**Jup (Junction plakoglobin) in Sus scrofa**

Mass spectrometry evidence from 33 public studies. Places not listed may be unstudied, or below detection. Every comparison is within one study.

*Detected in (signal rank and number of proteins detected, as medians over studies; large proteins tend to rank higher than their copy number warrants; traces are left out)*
anterior pituitary cells — #100 of 6400 (1 study)
pancreatic ductal organoids — #320 of 8300 (1 study)
IPEC-J2 cells — #190 of 2000 (1 study)
ileum — #270 of 3300 (1 study)
cecum — #290 of 3500 (1 study)
stomach pylorus — #270 of 3000 (1 study)
duodenum — #290 of 3500 (1 study)
bladder urothelium — #130 of 490 (1 study)
IPEC-J2 cells (Sus scrofa with Salmonella enterica) — #260 of 2100 (1 study)
jejunum — #360 of 3500 (1 study)
stomach fundus — #310 of 2400 (1 study)
granulosa cells — #410 of 3700 (2 studies, 220 to 610)
proximal colon — #400 of 3500 (1 study)
distal colon — #390 of 3200 (1 study)
left atrium — #510 of 5200 (1 study)
vocal fold — #280 of 1600 (1 study)
right ventricle — #530 of 5000 (1 study)
heart — #290 of 1400 (1 study)
lung lower lobe — #450 of 3200 (1 study)
right atrium — #590 of 5200 (1 study)
lung upper lobe — #460 of 2900 (1 study)
left ventricle — #600 of 5000 (1 study)
fermented sausage (Sus scrofa with Lactococcus lactis) — #390 of 1900 (1 study)
heart — #400 of 1700 (3 studies, 320 to 600)
endometrium — #790 of 5100 (1 study)
heart left ventricle — #550 of 2400 (2 studies, 420 to 680)
lung — #780 of 4200 (2 studies, 400 to 1200)
pancreas — #980 of 6500 (2 studies, 770 to 1200)
pituitary gland — #1000 of 6400 (1 study)
kidney — #1100 of 3300 (1 study)
glomerulus — #770 of 1400 (1 study)
small intestine submucosa — #790 of 1300 (1 study)
adenohypophysis — #1100 of 2600 (1 study)
liver — #1200 of 1900 (1 study)
airway leukocytes — #1400 of 2400 (1 study)
peripheral blood mononuclear cells — #1600 of 2800 (1 study)
muscle satellite cells — #1500 of 2700 (1 study)
cerebral cortex — #3000 of 4600 (1 study)
caudate nucleus — #3400 of 5100 (1 study)

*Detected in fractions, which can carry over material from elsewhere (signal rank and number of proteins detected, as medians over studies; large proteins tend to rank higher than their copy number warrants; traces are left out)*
gastric parietal cells, stimulation-associated vesicles — #72 of 2400 (1 study)
gastric parietal cells, tubulovesicles — #130 of 2400 (1 study)
heart, extracellular matrix — #98 of 530 (1 study)

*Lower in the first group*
MIDY (mutant INS gene induced diabetes) vs wild type, in liver of two-year-old female pigs: 2.1x (n=4)
6 months vs 0 months old, large-body Lijiang pigs, in longissimus dorsi muscle of large-body Lijiang pigs: 2.1x (n=3)
6 months vs 0 months old, small-body Lijiang pigs, in longissimus dorsi muscle of small-body Lijiang pigs: 2x (n=3)